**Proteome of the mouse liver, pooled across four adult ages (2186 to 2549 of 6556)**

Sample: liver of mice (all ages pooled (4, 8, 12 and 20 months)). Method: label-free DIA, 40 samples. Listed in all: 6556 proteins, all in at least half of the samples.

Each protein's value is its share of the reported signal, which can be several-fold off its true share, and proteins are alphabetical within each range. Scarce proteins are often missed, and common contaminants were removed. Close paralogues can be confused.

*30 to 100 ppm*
Abce1 – ATP-binding cassette sub-family E member 1 [P61222]
Abracl – Costars family protein ABRACL [Q4KML4]
Abraxas2 – BRISC complex subunit Abraxas 2 [Q3TCJ1]
Add1 – Alpha-adducin [Q9QYC0]
Add3 – Gamma-adducin [Q9QYB5]
Afg3l2 – Mitochondrial inner membrane m-AAA protease component AFG3L2 [Q8JZQ2]
Aif1 – Allograft inflammatory factor 1 [O70200]
Akap8 – A-kinase anchor protein 8 [Q9DBR0]
Ank3 – Ankyrin-3 [G5E8K5]
Aox1 – Aldehyde oxidase 1 [O54754]
Arfgap1 – ADP-ribosylation factor GTPase-activating protein 1 [Q9EPJ9]
Arhgap17 – Rho GTPase-activating protein 17 [Q3UIA2]
Arhgef12 – Rho guanine nucleotide exchange factor 12 [Q8R4H2]
Arl6ip5 – PRA1 family protein 3 [Q8R5J9]
Atp6v0d1 – V-type proton ATPase subunit d 1 [P51863]
Atp6v1f – V-type proton ATPase subunit F [Q9D1K2]
Aven – Cell death regulator Aven [Q9D9K3]
Bloc1s4 – Biogenesis of lysosome-related organelles complex 1 subunit 4 [Q8VED2]
Cab39 – Calcium-binding protein 39 [Q06138]
Capza1 – F-actin-capping protein subunit alpha-1 [P47753]
Ccdc47 – PAT complex subunit CCDC47 [Q9D024]
Cd9 – CD9 antigen [P40240]
Cdipt – CDP-diacylglycerol--inositol 3-phosphatidyltransferase [Q8VDP6]
Cetn2 – Centrin-2 [Q9R1K9]
Cmc4 – Cx9C motif-containing protein 4 [Q61908]
COA4 – Cytochrome c oxidase assembly factor 4 homolog, mitochondrial [Q8BT51]
Commd1 – COMM domain-containing protein 1 [Q8K4M5]
Cops8 – COP9 signalosome complex subunit 8 [Q8VBV7]
Copz1 – Coatomer subunit zeta-1 [P61924]
Coq6 – Ubiquinone biosynthesis monooxygenase COQ6, mitochondrial [Q8R1S0]
Cox20 – Cytochrome c oxidase assembly protein COX20, mitochondrial [Q9D7J4]
Csrp2 – Cysteine and glycine-rich protein 2 [P97314]
Csrp3 – Cysteine and glycine-rich protein 3 [P50462]
Cul2 – Cullin-2 [Q9D4H8]
Dctn1 – Dynactin subunit 1 [O08788]
Ddx46 – Probable ATP-dependent RNA helicase DDX46 [Q569Z5]
Dera – Deoxyribose-phosphate aldolase [Q91YP3]
Dhtkd1 – 2-oxoadipate dehydrogenase complex component E1 [A2ATU0]
Dlg1 – Disks large homolog 1 [Q811D0]
Dnajb11 – DnaJ homolog subfamily B member 11 [Q99KV1]
Dnajb2 – DnaJ homolog subfamily B member 2 [Q9QYI5]
Dnajc19 – Mitochondrial import inner membrane translocase subunit TIM14 [Q9CQV7]
Dnajc2 – DnaJ homolog subfamily C member 2 [P54103]
Dync1h1 – Cytoplasmic dynein 1 heavy chain 1 [Q9JHU4]
Ebag9 – Receptor-binding cancer antigen expressed on SiSo cells [Q9D0V7]
Ei24 – Etoposide-induced protein 2.4 [Q61070]
Eif3f – Eukaryotic translation initiation factor 3 subunit F [Q9DCH4]
Eif3h – Eukaryotic translation initiation factor 3 subunit H [Q91WK2]
Evl – Ena/VASP-like protein [P70429]
Fads2 – Acyl-CoA 6-desaturase [Q9Z0R9]
Fas – Tumor necrosis factor receptor superfamily member 6 [P25446]
Fcho2 – F-BAR domain only protein 2 [Q3UQN2]
Foxn3 – Forkhead box protein N3 [Q499D0]
Gabarap – Gamma-aminobutyric acid receptor-associated protein [Q9DCD6]
Gapvd1 – GTPase-activating protein and VPS9 domain-containing protein 1 [Q6PAR5]
Gda – Guanine deaminase [Q9R111]
Get3 – ATPase GET3 [O54984]
Ghitm – Growth hormone-inducible transmembrane protein [Q91VC9]
Golga5 – Golgin subfamily A member 5 [Q9QYE6]
Gpam – Glycerol-3-phosphate acyltransferase 1, mitochondrial [Q61586]
Grcc10 – Protein C10 [O35127]
H2-Q10 – H-2 class I histocompatibility antigen, Q10 alpha chain [P01898]
Hacd2 – Very-long-chain (3R)-3-hydroxyacyl-CoA dehydratase 2 [Q9D3B1]
Hdhd2 – Haloacid dehalogenase-like hydrolase domain-containing protein 2 [Q3UGR5]
Hras – GTPase HRas [Q61411]
Htatip2 – Protein HTATIP2 [Q9Z2G9]
Htt – Huntingtin [P42859]
Huwe1 – E3 ubiquitin-protein ligase HUWE1 [Q7TMY8]
Iars1 – Isoleucine--tRNA ligase, cytoplasmic [Q8BU30]
Ifi47 – GTP-binding protein [Q61635]
Igfbp2 – Insulin-like growth factor-binding protein 2 [P47877]
Ighm – Immunoglobulin heavy constant mu [P01872]
Ilk – Scaffold protein ILK [O55222]
Iws1 – Protein IWS1 homolog [Q8C1D8]
Lamtor1 – Ragulator complex protein LAMTOR1 [Q9CQ22]
Lmf1 – Lipase maturation factor 1 [Q3U3R4]
Lonp2 – Lon protease homolog 2, peroxisomal [Q9DBN5]
Lsm6 – U6 snRNA-associated Sm-like protein LSm6 [P62313]
Lyrm4 – LYR motif-containing protein 4 [Q8K215]
Man2a1 – Alpha-mannosidase 2 [P27046]
Mars1 – Methionine--tRNA ligase, cytoplasmic [Q68FL6]
Mbl1 – Mannose-binding protein A [P39039]
Mcts1 – Malignant T-cell-amplified sequence 1 [Q9DB27]
Mtap – S-methyl-5'-thioadenosine phosphorylase [Q9CQ65]
Myl9 – Myosin regulatory light polypeptide 9 [Q9CQ19]
Mylk2 – Myosin light chain kinase 2, skeletal/cardiac muscle [Q8VCR8]
Nectin1 – Nectin-1 [Q9JKF6]
Nedd4 – E3 ubiquitin-protein ligase NEDD4 [P46935]
Nenf – Neudesin [Q9CQ45]
Nop58 – Nucleolar protein 58 [Q6DFW4]
Notch2 – Neurogenic locus notch homolog protein 2 [O35516]
Npepl1 – Probable aminopeptidase NPEPL1 [Q6NSR8]
Nrbf2 – Nuclear receptor-binding factor 2 [Q8VCQ3]
Os9 – Protein OS-9 [Q8K2C7]
Paip2b – Polyadenylate-binding protein-interacting protein 2B [Q91W45]
Pdlim3 – PDZ and LIM domain protein 3 [O70209]
Pfkl – ATP-dependent 6-phosphofructokinase, liver type [P12382]
Pik3ap1 – Phosphoinositide 3-kinase adapter protein 1 [Q9EQ32]
Plbd2 – Putative phospholipase B-like 2 [Q3TCN2]
Pmpcb – Mitochondrial-processing peptidase subunit beta [Q9CXT8]
Pomp – Proteasome maturation protein [Q9CQT5]
Ppcs – Phosphopantothenate--cysteine ligase [Q8VDG5]
Ppp1r2 – Protein phosphatase inhibitor 2 [Q9DCL8]
Ppt1 – Palmitoyl-protein thioesterase 1 [O88531]
Prkar2a – cAMP-dependent protein kinase type II-alpha regulatory subunit [P12367]
Prorsd1 – Prolyl-tRNA synthetase associated domain-containing protein 1 [Q9D820]
Prpf8 – Pre-mRNA-processing-splicing factor 8 [Q99PV0]
Psmf1 – Proteasome inhibitor PI31 subunit [Q8BHL8]
Ptbp3 – Polypyrimidine tract-binding protein 3 [Q8BHD7]
QNG1 – Queuosine 5'-phosphate N-glycosylase/hydrolase [G3X8U3]
Ranbp3 – Ran-binding protein 3 [Q9CT10]
Rbm42 – RNA-binding protein 42 [Q91V81]
Rcsd1 – CapZ-interacting protein [Q3UZA1]
Retsat – All-trans-retinol 13,14-reductase [Q64FW2]
Rgs10 – Regulator of G-protein signaling 10 [Q9CQE5]
Rnf114 – E3 ubiquitin-protein ligase RNF114 [Q9ET26]
Romo1 – Reactive oxygen species modulator 1 [P60603]
Rras – Ras-related protein R-Ras [P10833]
Rufy1 – RUN and FYVE domain-containing protein 1 [Q8BIJ7]
Sdf2l1 – Stromal cell-derived factor 2-like protein 1 [Q9ESP1]
Sec24c – Sec24-related gene family, member C (S. cerevisiae) [G3X972]
Septin2 – Septin-2 [P42208]
Serpina1e – Alpha-1-antitrypsin 1-5 [Q00898]
Serpinb8 – Serpin B8 [O08800]
Shroom2 – Protein Shroom2 [A2ALU4]
Slc16a1 – Monocarboxylate transporter 1 [P53986]
Slc38a4 – Sodium-coupled neutral amino acid transporter 4 [Q8R1S9]
Slco1a4 – Solute carrier organic anion transporter family member 1A4 [Q9EP96]
Smap – Small acidic protein [Q9R0P4]
Smoc1 – SPARC-related modular calcium-binding protein 1 [Q8BLY1]
Snx12 – Sorting nexin-12 [O70493]
Spcs3 – Signal peptidase complex subunit 3 [Q6ZWQ7]
Srp68 – Signal recognition particle subunit SRP68 [Q8BMA6]
Srsf6 – Serine/arginine-rich splicing factor 6 [Q3TWW8]
Srsf9 – Serine/arginine-rich splicing factor 9 [Q9D0B0]
Stoml2 – Stomatin-like protein 2, mitochondrial [Q99JB2]
Sub1 – Activated RNA polymerase II transcriptional coactivator p15 [P11031]
Sumo3 – Small ubiquitin-related modifier 3 [Q9Z172]
Taco1 – Translational activator of cytochrome c oxidase 1 [Q8K0Z7]
Tcerg1 – Transcription elongation regulator 1 [Q8CGF7]
Tcf25 – Ribosome quality control complex subunit TCF25 [Q8R3L2]
Them4 – Acyl-coenzyme A thioesterase THEM4 [Q3UUI3]
Thy1 – Thy-1 membrane glycoprotein [P01831]
Tmcc1 – Transmembrane and coiled-coil domains protein 1 [Q69ZZ6]
Tmed7 – Transmembrane p24-trafficking protein 7 [D3YZZ5]
Tor1aip2 – Torsin-1A-interacting protein 2 [Q8BYU6]
Tspan31 – Tetraspanin-31 [Q9CQ88]
Ube2a – Ubiquitin-conjugating enzyme E2 A [Q9Z255]
Ube2m – NEDD8-conjugating enzyme Ubc12 [P61082]
Usp14 – Ubiquitin carboxyl-terminal hydrolase 14 [Q9JMA1]
Zc3h11a – Zinc finger CCCH domain-containing protein 11A [Q6NZF1]
Zmpste24 – CAAX prenyl protease 1 homolog [Q80W54]

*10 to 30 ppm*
Abca6 – ATP-binding cassette sub-family A member 6 [Q8K441]
Abcc6 – ATP-binding cassette sub-family C member 6 [Q9R1S7]
Abcg2 – Broad substrate specificity ATP-binding cassette transporter ABCG2 [Q7TMS5]
Acnat1 – Acyl-coenzyme A amino acid N-acyltransferase 1 [A2AKK5]
Actr1a – Alpha-centractin [P61164]
Afmid – Kynurenine formamidase [Q8K4H1]
Akap13 – A-kinase anchor protein 13 [E9Q394]
Akr1b1 – Aldo-keto reductase family 1 member B1 [P45376]
Anxa11 – Annexin A11 [P97384]
Ap1g1 – AP-1 complex subunit gamma-1 [P22892]
Ap1m1 – AP-1 complex subunit mu-1 [P35585]
Apip – Methylthioribulose-1-phosphate dehydratase [Q9WVQ5]
Apmap – Adipocyte plasma membrane-associated protein [Q9D7N9]
Araf – Serine/threonine-protein kinase A-Raf [P04627]
Arfgef2 – Brefeldin A-inhibited guanine nucleotide-exchange protein 2 [A2A5R2]
Arl1 – ADP-ribosylation factor-like protein 1 [P61211]
Arpin – Arpin [Q9D0A3]
Asph – Aspartyl/asparaginyl beta-hydroxylase [Q8BSY0]
Atl2 – Atlastin-2 [Q6PA06]
Atp6v0c – V-type proton ATPase 16 kDa proteolipid subunit c [P63082]
Atp6v1b2 – V-type proton ATPase subunit B, brain isoform [P62814]
Azgp1 – Zinc-alpha-2-glycoprotein [Q64726]
Bag1 – BAG family molecular chaperone regulator 1 [Q60739]
Basp1 – Brain acid soluble protein 1 [Q91XV3]
Bin2 – Bridging integrator 2 [D3Z6Q9]
Bloc1s3 – Biogenesis of lysosome-related organelles complex 1 subunit 3 [Q5U5M8]
Bloc1s5 – Biogenesis of lysosome-related organelles complex 1 subunit 5 [Q8R015]
Blvra – Biliverdin reductase A [Q9CY64]
C2cd2 – C2 domain-containing protein 2 [E9Q3C1]
C8g – Complement component C8 gamma chain [Q8VCG4]
Cacybp – Calcyclin-binding protein [Q9CXW3]
Camp – Cathelicidin antimicrobial peptide [P51437]
Cars1 – Cysteine--tRNA ligase, cytoplasmic [Q9ER72]
Casp7 – Caspase-7 [P97864]
Cavin1 – Caveolae-associated protein 1 [O54724]
Ccdc25 – Coiled-coil domain-containing protein 25 [Q78PG9]
Ccdc43 – Coiled-coil domain-containing protein 43 [Q9CR29]
Ccdc50 – Coiled-coil domain-containing protein 50 [Q810U5]
Cd59a – CD59A glycoprotein [O55186]
Cd99 – CD99 antigen [Q8VCN6]
Cda – Cytidine deaminase [P56389]
Cdk13 – Cyclin-dependent kinase 13 [Q69ZA1]
Cdk5rap3 – CDK5 regulatory subunit-associated protein 3 [Q99LM2]
Chd4 – Chromodomain-helicase-DNA-binding protein 4 [Q6PDQ2]
Chmp2a – Charged multivesicular body protein 2a [Q9DB34]
Cirbp – Cold-inducible RNA-binding protein [P60824]
Clec4g – C-type lectin domain family 4 member G [Q8BNX1]
Cmas – N-acylneuraminate cytidylyltransferase [Q99KK2]
Coa3 – Cytochrome c oxidase assembly factor 3 homolog, mitochondrial [Q9D2R6]
Colec12 – Collectin-12 [Q8K4Q8]
Cops4 – COP9 signalosome complex subunit 4 [O88544]
Creld1 – Protein disulfide isomerase Creld1 [Q91XD7]
Cryzl2 – Quinone oxidoreductase-like protein 2 [Q3UNZ8]
Csde1 – Cold shock domain-containing protein E1 [Q91W50]
Csnk1a1 – Casein kinase I isoform alpha [Q8BK63]
Csrp1 – Cysteine and glycine-rich protein 1 [P97315]
Ctif – CBP80/20-dependent translation initiation factor [Q6PEE2]
Cyp17a1 – Steroid 17-alpha-hydroxylase/17,20 lyase [P27786]
Cyp3a25 – Cytochrome P450 3A25 [O09158]
Cyp8b1 – 7-alpha-hydroxycholest-4-en-3-one 12-alpha-hydroxylase [O88962]
Dab2 – Disabled homolog 2 [P98078]
Dcaf11 – DDB1- and CUL4-associated factor 11 [Q91VU6]
Ddx39a – ATP-dependent RNA helicase DDX39A [Q8VDW0]
Dnajb1 – DnaJ homolog subfamily B member 1 [Q9QYJ3]
Dnajc5 – DnaJ homolog subfamily C member 5 [P60904]
Efl1 – Elongation factor-like GTPase 1 [Q8C0D5]
Eif1a – Eukaryotic translation initiation factor 1A [Q60872]
Eif4ebp1 – Eukaryotic translation initiation factor 4E-binding protein 1 [Q60876]
Eif4g2 – Eukaryotic translation initiation factor 4 gamma 2 [Q62448]
Ell – RNA polymerase II elongation factor ELL [O08856]
Eloa – Elongin-A [Q8CB77]
Eloc – Elongin-C [P83940]
Eppk1 – Epiplakin [Q8R0W0]
Fads1 – Acyl-CoA (8-3)-desaturase [Q920L1]
Faf2 – FAS-associated factor 2 [Q3TDN2]
Fam114a2 – Protein FAM114A2 [Q8VE88]
Fam210b – Protein FAM210B, mitochondrial [Q9D8B6]
Fkbp15 – FK506-binding protein 15 [Q6P9Q6]
Fkbp8 – Peptidyl-prolyl cis-trans isomerase FKBP8 [O35465]
Flna – Filamin-A [Q8BTM8]
Gale – UDP-glucose 4-epimerase [Q8R059]
Gm49416 – Predicted gene, 49416 [A0A087WRC2]
Gng2 – Guanine nucleotide-binding protein G(I)/G(S)/G(O) subunit gamma-2 [P63213]
Gosr1 – Golgi SNAP receptor complex member 1 [O88630]
Gps1 – COP9 signalosome complex subunit 1 [Q99LD4]
Gtf2e2 – General transcription factor IIE subunit 2 [Q9D902]
Hamp2 – Hepcidin-2 [Q80T19]
Hnf1a – Hepatocyte nuclear factor 1-alpha [P22361]
Hnrnpa0 – Heterogeneous nuclear ribonucleoprotein A0 [Q9CX86]
Hook3 – Protein Hook homolog 3 [Q8BUK6]
Hpcal1 – Hippocalcin-like protein 1 [P62748]
Hspa4l – Heat shock 70 kDa protein 4L [P48722]
Ifih1 – Interferon-induced helicase C domain-containing protein 1 [Q8R5F7]
Igfbp7 – Insulin-like growth factor-binding protein 7 [Q61581]
Igkv5-39 – Immunoglobulin kappa variable 5-39 [A0A075B5M7]
Ipo7 – Importin-7 [Q9EPL8]
Irs1 – Insulin receptor substrate 1 [P35569]
Klc4 – Kinesin light chain 4 [Q9DBS5]
Krt19 – Keratin, type I cytoskeletal 19 [P19001]
Litaf – Lipopolysaccharide-induced tumor necrosis factor-alpha factor homolog [Q9JLJ0]
Luc7l – Putative RNA-binding protein Luc7-like 1 [Q9CYI4]
Lyplal1 – Lysophospholipase-like protein 1 [Q3UFF7]
Lyrm7 – Complex III assembly factor LYRM7 [Q9DA03]
Metap2 – Methionine aminopeptidase 2 [O08663]
Mid1ip1 – Mid1-interacting protein 1 [Q9CQ20]
Mocos – Molybdenum cofactor sulfurase [Q14CH1]
Mprip – Myosin phosphatase Rho-interacting protein [P97434]
Mri1 – Methylthioribose-1-phosphate isomerase [Q9CQT1]
Mtch1 – Mitochondrial carrier homolog 1 [Q791T5]
Mtnd4 – NADH-ubiquinone oxidoreductase chain 4 [P03911]
Mtx2 – Metaxin-2 [O88441]
Mup17 – Major urinary protein 17 [B5X0G2]
Mydgf – Myeloid-derived growth factor [Q9CPT4]
Myg1 – MYG1 exonuclease [Q9JK81]
Nagpa – N-acetylglucosamine-1-phosphodiester alpha-N-acetylglucosaminidase [Q8BJ48]
Nags – N-acetylglutamate synthase, mitochondrial [Q8R4H7]
Nat2 – Arylamine N-acetyltransferase 2 [P50295]
Ncln – BOS complex subunit NCLN [Q8VCM8]
Ngef – Ephexin-1 [Q8CHT1]
Nhsl3 – NHS-like protein 3 [A2A7S8]
Nucb2 – Nucleobindin-2 [P81117]
Nudt12 – NAD-capped RNA hydrolase NUDT12 [Q9DCN1]
Ociad2 – OCIA domain-containing protein 2 [Q9D8W7]
Opa1 – Dynamin-like GTPase OPA1, mitochondrial [P58281]
Orm1 – Alpha-1-acid glycoprotein 1 [Q60590]
Oxsm – 3-oxoacyl-[acyl-carrier-protein] synthase, mitochondrial [Q9D404]
Paip2 – Polyadenylate-binding protein-interacting protein 2 [Q9D6V8]
Palm – Paralemmin-1 [Q9Z0P4]
Pcp4l1 – Purkinje cell protein 4-like protein 1 [Q6W8Q3]
Pdcd4 – Programmed cell death protein 4 [Q61823]
Pde4dip – Myomegalin [Q80YT7]
Pds5b – Sister chromatid cohesion protein PDS5 homolog B [Q4VA53]
Pdxdc1 – Pyridoxal-dependent decarboxylase domain-containing protein 1 [Q99K01]
Pepd – Xaa-Pro dipeptidase [Q11136]
Phyhd1 – Phytanoyl-CoA dioxygenase domain-containing protein 1 [Q9DB26]
Pias4 – E3 SUMO-protein ligase PIAS4 [Q9JM05]
Plcb3 – 1-phosphatidylinositol 4,5-bisphosphate phosphodiesterase beta-3 [P51432]
Pml – Protein PML [Q60953]
Pmpca – Mitochondrial-processing peptidase subunit alpha [Q9DC61]
Poldip2 – Polymerase delta-interacting protein 2 [Q91VA6]
Ppbp – Chemokine subfamily B Cys-X-Cys [Q9EQI5]
Pphln1 – Periphilin-1 [Q8K2H1]
Ppm1f – Protein phosphatase 1F [Q8CGA0]
Ppp1r12c – Protein phosphatase 1 regulatory subunit 12C [Q3UMT1]
Ppp1r7 – Protein phosphatase 1 regulatory subunit 7 [Q3UM45]
Prpf3 – U4/U6 small nuclear ribonucleoprotein Prp3 [Q922U1]
Prpf40a – Pre-mRNA-processing factor 40 homolog A [Q9R1C7]
Prrc1 – Protein PRRC1 [Q3UPH1]
Psmd5 – 26S proteasome non-ATPase regulatory subunit 5 [Q8BJY1]
Ptges2 – Prostaglandin E synthase 2 [Q8BWM0]
Ptpa – Serine/threonine-protein phosphatase 2A activator [P58389]
Pvr – Poliovirus receptor [Q8K094]
Pxn – Paxillin [Q8VI36]
Rab8b – Ras-related protein Rab-8B [P61028]
Rabif – Guanine nucleotide exchange factor MSS4 [Q91X96]
Rbm5 – RNA-binding protein 5 [Q91YE7]
Rbpms2 – RNA-binding protein with multiple splicing 2 [Q8VC52]
Rexo2 – Oligoribonuclease, mitochondrial [Q9D8S4]
Rnf113a2 – Ring finger protein 113A2 [Q14B01]
Rnf13 – E3 ubiquitin-protein ligase RNF13 [O54965]
Rtf1 – RNA polymerase-associated protein RTF1 homolog [A2AQ19]
Sbds – Ribosome maturation protein SBDS [P70122]
Sc5d – Lathosterol oxidase [O88822]
Sdc4 – Syndecan-4 [O35988]
Sec23b – Protein transport protein Sec23B [Q9D662]
Sec24d – Sec24-related gene family, member D (S. cerevisiae) [Q6NXL1]
Serpinh1 – Serpin H1 [P19324]
Sf3b4 – Splicing factor 3B subunit 4 [Q8QZY9]
Shc1 – SHC-transforming protein 1 [P98083]
Sin3a – Paired amphipathic helix protein Sin3a [Q60520]
Skt – Sickle tail protein [A2AQ25]
Slc22a1 – Solute carrier family 22 member 1 [O08966]
Slc25a4 – ADP/ATP translocase 1 [P48962]
Slc26a1 – Sulfate anion transporter 1 [P58735]
Slc29a1 – Equilibrative nucleoside transporter 1 [Q9JIM1]
Slc67a1 – Solute carrier family 22 member 18 [Q78KK3]
Slc7a6os – Probable RNA polymerase II nuclear localization protein SLC7A6OS [Q7TPE5]
Snx18 – Sorting nexin-18 [Q91ZR2]
Sod3 – Extracellular superoxide dismutase [Cu-Zn] [O09164]
Spag7 – Sperm-associated antigen 7 [Q7TNE3]
Spcs1 – Signal peptidase complex subunit 1 [Q9D958]
Srsf10 – Serine/arginine-rich splicing factor 10 [Q9R0U0]
Srsf11 – Serine and arginine-rich-splicing factor 11 [E9Q6E5]
Stmn2 – Stathmin-2 [P55821]
Strap – Serine-threonine kinase receptor-associated protein [Q9Z1Z2]
Stx16 – Syntaxin-16 [Q8BVI5]
Stx5 – Syntaxin-5 [Q8K1E0]
Sult1b1 – Sulfotransferase 1B1 [Q9QWG7]
Sult3a1 – Amine sulfotransferase [O35403]
Supt4h1a/Supt4h1b – Transcription elongation factor SPT4-A [P63271]
Syf2 – Pre-mRNA-splicing factor SYF2 [Q9D198]
Synj1 – Synaptojanin-1 [Q8CHC4]
Synrg – Synergin gamma [Q5SV85]
Timm50 – Mitochondrial import inner membrane translocase subunit TIM50 [Q9D880]
Tmf1 – TATA element modulatory factor [B9EKI3]
Tollip – Toll-interacting protein [Q9QZ06]
Tox4 – TOX high mobility group box family member 4 [Q8BU11]
Trafd1 – TRAF-type zinc finger domain-containing protein 1 [Q3UDK1]
Trappc3 – Trafficking protein particle complex subunit 3 [O55013]
Trip11 – Thyroid hormone receptor interactor 11 [E9Q512]
Trip4 – Activating signal cointegrator 1 [Q9QXN3]
Trir – Telomerase RNA component interacting RNase [Q9D735]
U2af2 – Splicing factor U2AF 65 kDa subunit [P26369]
Ubl5 – Ubiquitin-like protein 5 [Q9EPV8]
Ugt3a1 – UDP-glucuronosyltransferase 3A1 [Q3UP75]
Vps26a – Vacuolar protein sorting-associated protein 26A [P40336]
Vps4a – Vacuolar protein sorting-associated protein 4A [Q8VEJ9]
Wars1 – Tryptophan--tRNA ligase, cytoplasmic [P32921]
Wdr33 – pre-mRNA 3' end processing protein WDR33 [Q8K4P0]
Zbp1 – Z-DNA-binding protein 1 [Q9QY24]
Znf598 – E3 ubiquitin-protein ligase ZNF598 [Q80YR4]
Znrf2 – E3 ubiquitin-protein ligase ZNRF2 [Q71FD5]